== Kctd15 (BTB/POZ domain-containing protein KCTD15) in Mus musculus ==

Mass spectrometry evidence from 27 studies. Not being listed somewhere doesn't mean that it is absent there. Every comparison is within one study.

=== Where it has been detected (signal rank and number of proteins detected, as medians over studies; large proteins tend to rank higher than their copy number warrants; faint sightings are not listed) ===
neocortex  no. 1800 of 5100 (1 study)
neuroblastoma tumor  no. 2600 of 8200 (2 studies, 1900 to 3300)
somites  no. 2600 of 7500 (1 study)
anterior presomitic mesoderm  no. 2800 of 7500 (1 study)
posterior presomitic mesoderm  no. 3100 of 7400 (1 study)
neural progenitor cells  no. 3000 of 6300 (1 study)
head  no. 2900 of 5800 (1 study)
paw skin  no. 3600 of 6900 (2 studies, 3500 to 3600)
hematopoietic progenitor cells  no. 3500 of 6600 (1 study)
B16-F10 cells  no. 3800 of 7400 (1 study)
retina  no. 3800 of 6700 (4 studies, 2100 to 4900)
embryonic cerebral cortex  no. 3700 of 6200 (2 studies, 3700 to 3800)
embryonic stem cells  no. 3600 of 5600 (1 study)
cerebral cortex  no. 3900 of 6300 (1 study)
embryo head  no. 4200 of 7400 (1 study)
kidney  no. 4400 of 7500 (2 studies, 3500 to 5400)
spinal cord stem cell cultures  no. 5000 of 7700 (1 study)

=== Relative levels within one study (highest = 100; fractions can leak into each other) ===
fractions of neural stem cells: cytosol 100, whole 75, nucleus 41

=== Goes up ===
96 h vs 0 h [mouse embryonic stem cell-derived gastruloids]: 1.7x (n=3)
120 h vs 0 h [mouse embryonic stem cell-derived gastruloids]: 3.1x (n=3)
6-AN/Cys@ZIF-8 (24 h) vs untreated [mouse Hepa1-6 hepatoma cells]: 2.3x (n=4)

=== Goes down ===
4 weeks vs 1 week of age [kidney of C57BL/6J mice]: quantified only in 1 week (n=10)
imiquimod with vehicle gel vs vehicle gel only [back skin of adult mice]: 1.6x (n=6)

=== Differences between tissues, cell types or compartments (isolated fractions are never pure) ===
nucleus vs whole cell input [mouse neural stem cells]: 1.8x lower (n=4)
nucleus vs cytosol [mouse neural stem cells]: 2.3x lower (n=4)

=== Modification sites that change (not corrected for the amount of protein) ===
S35 phosphorylation (Q8K0E1): dexamethasone vs untreated, both insulin-stimulated [mouse 3T3-L1 adipocytes differentiated in culture]: 3.7x higher (n=4)
S35 phosphorylation (Q8K0E1): dexamethasone vs untreated, both unstimulated [mouse 3T3-L1 adipocytes differentiated in culture]: 2.2x higher (n=4)
S35 phosphorylation (Q8K0E1): 72 h of epiblast-like cell induction vs untreated [mouse embryonic stem cells (E14TG2a) differentiated towards epiblast-like cells]: 8.2x lower (n=4)
S38 phosphorylation (Q8K0E1): dexamethasone vs untreated, both insulin-stimulated [mouse 3T3-L1 adipocytes differentiated in culture]: 3.5x higher (n=4)
S38 phosphorylation (Q8K0E1): dexamethasone vs untreated, both unstimulated [mouse 3T3-L1 adipocytes differentiated in culture]: 2.2x higher (n=4)
T33 phosphorylation (Q8K0E1): insulin (100 nM, 10 min) vs no insulin, in control cells [mouse 3T3-L1 adipocytes differentiated in culture]: quantified only in control insulin (n=6)